# At2g40780 (Nucleic acid-binding%2C OB-fold-like protein), Arabidopsis thaliana

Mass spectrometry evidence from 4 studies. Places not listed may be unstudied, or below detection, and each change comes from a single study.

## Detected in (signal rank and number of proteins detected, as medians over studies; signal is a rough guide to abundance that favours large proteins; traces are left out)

* root | #4300 of 7800 (2 studies, 4100 to 4600)
* whole plant | #5000 of 10000 (1 study)

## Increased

* leaves of mature rosette of Arabidopsis thaliana; ciaf1-1 mutant vs wild type Col-0: 1.3-fold (n=2)